Title: 2,3-Dihydroxypyridine

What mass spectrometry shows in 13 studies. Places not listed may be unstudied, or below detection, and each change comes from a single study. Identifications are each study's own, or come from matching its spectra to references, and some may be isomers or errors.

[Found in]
* blood plasma (Homo sapiens)	4 studies
* urine (Homo sapiens)	2 studies
* inflorescence (Arabidopsis thaliana)	1 study
* leaf (Arabidopsis thaliana)	1 study
* root (Arabidopsis thaliana)	1 study
* skeletal muscle (Bos taurus)	1 study
* cerebrospinal fluid (Homo sapiens)	1 study
* feces (Homo sapiens)	1 study
* brain (Mesocricetus auratus)	1 study
* blood plasma (Mus musculus)	1 study
* heart (Mus musculus)	1 study
* liver (Mus musculus)	1 study

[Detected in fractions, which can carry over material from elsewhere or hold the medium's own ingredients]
* leaf, apoplastic fluid (Arabidopsis thaliana)	1 study